Oryctolagus cuniculus Histone H2A (H2AJ)

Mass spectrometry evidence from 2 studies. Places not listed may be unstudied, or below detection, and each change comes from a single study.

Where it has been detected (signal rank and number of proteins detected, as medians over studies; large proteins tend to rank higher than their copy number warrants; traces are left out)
liver | no. 8 of 1100 (1 study)
liver (Oryctolagus cuniculus with Rabbit haemorrhagic disease virus) | no. 10 of 1200 (1 study)

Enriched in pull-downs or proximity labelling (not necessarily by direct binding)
anti-DHFR immunoprecipitates from rabbit reticulocyte lysate containing in vitro synthesized DHFR | Su9 presequence-DHFR pull-down vs DHFR alone | quantified only in Su9-DHFR (n=3)